Fam171a1 – Family with sequence similarity 171, member A1 in Mus musculus [A2ATK9]

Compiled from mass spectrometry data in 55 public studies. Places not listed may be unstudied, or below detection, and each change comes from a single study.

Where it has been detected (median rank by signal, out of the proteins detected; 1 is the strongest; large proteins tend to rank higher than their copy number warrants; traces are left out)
nucleus accumbens | #2500 of 5400 (1 study)
bEnd.3 cells | #2600 of 5600 (1 study)
cortical neurons | #3300 of 8600 (1 study)
cultured hippocampal neurons | #2500 of 4400 (1 study)
liver endothelial cells | #2500 of 4100 (1 study)
cerebral cortex | #3300 of 7100 (4 studies, 3000 to 4000)
prefrontal cortex | #3300 of 6300 (2 studies, 3000 to 3500)
striatum | #2800 of 4700 (3 studies, 2300 to 2800)
hippocampus | #3400 of 6900 (8 studies, middle half 3000 to 4000)
brain | #3400 of 6800 (8 studies, middle half 3100 to 4000)
brown adipose tissue | #3100 of 5300 (1 study)
hypothalamus | #3500 of 6600 (2 studies, 3100 to 4000)
liver sinusoidal endothelial cells | #3600 of 6500 (1 study)
kidney | #4400 of 8700 (2 studies, 3400 to 5300)
lung | #4200 of 8200 (4 studies, 1600 to 5800)
glomerulus | #4100 of 7400 (2 studies, 3200 to 4900)
hippocampal neurons | #4400 of 8000 (1 study)
podocytes | #4300 of 7400 (1 study)
glomeruli | #5200 of 9700 (1 study)
liver | #5100 of 9200 (2 studies, 4800 to 5300)
thalamus | #5100 of 8800 (1 study)
kidney glomerulus | #5200 of 8800 (1 study)
ML-1 cells | #4800 of 7000 (1 study)
thoracic aorta | #5300 of 7900 (1 study)
embryonic fibroblasts | #6300 of 9000 (1 study)

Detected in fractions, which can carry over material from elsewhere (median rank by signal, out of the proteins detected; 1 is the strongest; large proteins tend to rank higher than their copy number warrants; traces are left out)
brain endothelial cells, extracellular vesicles | #1000 of 4900 (1 study)
striatum, synaptosomes | #1800 of 7800 (1 study)
cerebral cortex, synaptoneurosomes | #2200 of 8600 (1 study)

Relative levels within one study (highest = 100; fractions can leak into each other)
brain 100, kidney 51, liver 49

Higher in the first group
pexidartinib (PLX3397) microglia depletion vs untreated control — cerebrospinal fluid of 3-month-old C57BL/6J mice — 1.7x (n=9)
Ctu1 knockout vs control, both with 50 nM rapamycin — mouse EPP2 pancreatic cancer cells with doxycycline-induced Cas9 — 1.7x (n=5)
50 nM rapamycin (40 h) vs DMSO in Ctu1 knockout cells — mouse EPP2 pancreatic cancer cells with doxycycline-induced Cas9 — 5.1x (n=5)

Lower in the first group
day 3 vs day 0 of reprogramming, CYLD-deficient — mouse embryonic fibroblasts and early iPSC colonies during reprogramming with Yamanaka factors — 2x (n=3)

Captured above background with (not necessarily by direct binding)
anti-IgLON5 antibody-induced IgLON5 cluster proximity labeling vs control IgG labeling — primary hippocampal neurons from wild-type neonatal mice cultured to DIV12, biotinylated by antibody-guided proximity labeling — 2.5x (n=4)

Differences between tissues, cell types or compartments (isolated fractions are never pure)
kidney vs brain — Mus musculus — 2x lower (n=2)
liver vs brain — Mus musculus — 2x lower (n=2)
lung vs liver, ZT7 — Mus musculus nuclear extract — 5.3x higher (n=3)

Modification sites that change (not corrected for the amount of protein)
S383 phosphorylation (A2ATL1): high KCl (56 mM, 5 min) vs low KCl (5.6 mM, 5 min) — cultured hippocampal neurons from mouse embryos (DIV21) — 1.7x lower (n=4)
S422 phosphorylation (A2ATK9): HBSS starvation (1 h) vs fed DMEM, in ULK1-re-expressing cells — ULK1/ULK2 double knockout mouse embryonic fibroblasts — 1.9x lower (n=5)
S422 phosphorylation (A2ATK9): pilocarpine-induced status epilepticus vs mock treatment, both 4 h after, diazepam given to both — hippocampus of adult male C57BL/6N mice — 1.3x higher (n=4)
S460 phosphorylation (A2ATK9): insulin stimulation vs no insulin, both untreated — 3T3-L1 adipocytes differentiated in culture from fibroblasts — 1.8x lower (n=4)
S460 phosphorylation (A2ATK9): HBSS starvation (1 h) vs fed DMEM, in ULK1-re-expressing cells — ULK1/ULK2 double knockout mouse embryonic fibroblasts — 3.8x higher (n=5)
S544 phosphorylation (A2ATK9): BCNU and auranofin (2 h) vs untreated, both without insulin — 3T3-L1 adipocytes differentiated in culture from fibroblasts — 1.8x lower (n=4)
S544 phosphorylation (A2ATK9): dexamethasone vs untreated, both unstimulated — mouse 3T3-L1 adipocytes differentiated in culture — 1.6x lower (n=4)